**Protein MAK16 (MAK16), Saccharomyces cerevisiae**

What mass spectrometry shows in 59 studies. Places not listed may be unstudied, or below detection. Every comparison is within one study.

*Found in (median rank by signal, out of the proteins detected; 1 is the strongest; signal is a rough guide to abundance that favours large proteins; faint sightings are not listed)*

- cultured cells: rank 1400 of 3400 (49 studies, middle half 1200 to 1800)

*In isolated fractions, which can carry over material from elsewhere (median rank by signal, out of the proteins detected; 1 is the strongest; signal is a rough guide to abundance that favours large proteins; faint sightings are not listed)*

- cultured cells, pellet fraction (high molecular weight complexes): rank 220 of 830 (1 study)
- cultured cells, 78,000 g pellet: rank 420 of 2800 (1 study)
- cultured cells, chromatin: rank 580 of 4300 (2 studies, 420 to 750)
- cultured cells, nucleus: rank 570 of 3400 (1 study)
- cultured cells, ribosomes: rank 510 of 1900 (1 study)
- cultured cells, 24,000 g pellet: rank 760 of 3400 (1 study)
- cultured cells, insoluble fraction: rank 720 of 2800 (1 study)
- cultured cells, crude membranes: rank 960 of 3500 (1 study)
- cultured cells, 12,000 g pellet: rank 1000 of 3600 (1 study)

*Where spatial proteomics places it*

- nucleus: yeast cells

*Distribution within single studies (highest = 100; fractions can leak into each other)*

- fractions of cultured cells: ER membranes, Rtn1 immunoisolation 100, crude membranes 41, whole 22, carbonate-washed membranes 21
- fractions of cultured cells: 78,000 g pellet 100, 24,000 g pellet 57, 1,000 g pellet 44, 6,000 g pellet 44, down to 3,000 g pellet 36

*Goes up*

- 2 h recovery vs YPE growth, wild type [Saccharomyces cerevisiae cells]: 2.7× (n=3)
- oleate vs glucose as carbon source [whole cells of Saccharomyces cerevisiae strain BY4741]: 1.9× (n=4)

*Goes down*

- tunicamycin (4 h) vs untreated [wild-type Saccharomyces cerevisiae cells grown in SCD medium]: 3× (n=4)
- rpn4 deletion vs wild type, both untreated [wild-type Saccharomyces cerevisiae cells grown in SCD medium]: 1.7× (n=4)
- tunicamycin (4 h) vs untreated, in rpn4 deletion cells [wild-type Saccharomyces cerevisiae cells grown in SCD medium]: 1.9× (n=4)
- 42 °C for 30 min vs 25 °C [soluble fraction of Saccharomyces cerevisiae cultures]: 2.6× (n=6)
- 46 °C for 10 min vs 25 °C [soluble fraction of Saccharomyces cerevisiae cultures]: 4.3× (n=3)
- 46 °C for 30 min vs 25 °C [soluble fraction of Saccharomyces cerevisiae cultures]: 3.5× (n=3)
- nitrogen limitation (C/N 30) vs carbon limitation [Saccharomyces cerevisiae chemostat cultures at dilution rate 0.2 per hour]: 1.5× (n=2)
- nitrogen limitation (C/N 50) vs carbon limitation [Saccharomyces cerevisiae chemostat cultures at dilution rate 0.2 per hour]: 1.9× (n=2)
- nitrogen limitation (C/N 115) vs carbon limitation [Saccharomyces cerevisiae chemostat cultures at dilution rate 0.2 per hour]: 2.5× (n=2)
- 42 °C for 60 min vs 25 °C, Hsf1-depleted Msn2/4-deleted cells [Saccharomyces cerevisiae cells]: 2× (n=3)
- 42 °C for 30 min vs 25 °C, Hsf1-depleted Msn2/4-deleted cells [Saccharomyces cerevisiae anchor-away strain cells]: 1.5× (n=3)
- 8 mM DTT (2 h) vs untreated [whole-cell homogenate of Saccharomyces cerevisiae (strain SSY122) cells grown in SCD medium]: 1.8× (n=3)
- 2 ug/ml tunicamycin (3 h) vs untreated [whole-cell homogenate of Saccharomyces cerevisiae (strain SSY122) cells grown in SCD medium]: 2× (n=3)
- ethanol vs glucose as carbon source, wild type [Saccharomyces cerevisiae cells]: 4.5× (n=4)

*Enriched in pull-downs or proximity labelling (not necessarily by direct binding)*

- Nhp2-myc pull-down vs control pull-down [anti-myc immunoprecipitates from Saccharomyces cerevisiae cells]: quantified only in Nhp2-myc IP (n=3)
- Stm1 pull-down vs GFP control pull-down [anti-c-Myc pull-downs from Saccharomyces cerevisiae cells treated with cycloheximide]: quantified only in Stm1 full-length (n=3)
- Prp43-TAP pull-down vs untagged control pull-down [TAP pull-downs from Saccharomyces cerevisiae BY4741 cells grown in YPD]: 4.3× (n=4)

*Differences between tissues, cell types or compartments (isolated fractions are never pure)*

- pellet vs supernatant fraction, unstressed [high-speed sedimentation fractions of cross-linked lysate of Saccharomyces cerevisiae cells expressing Myc-tagged Tpk3]: 4.3× higher (n=3)
- Elo3-isolated ER membranes vs whole cell lysate [Saccharomyces cerevisiae cells expressing Elo3 bait grown in SCD complete medium]: 3.1× lower (n=3)
- Rtn1-isolated ER membranes vs whole cell lysate [Saccharomyces cerevisiae cells expressing Rtn1 bait grown in SCD complete medium]: 2.9× lower (n=3)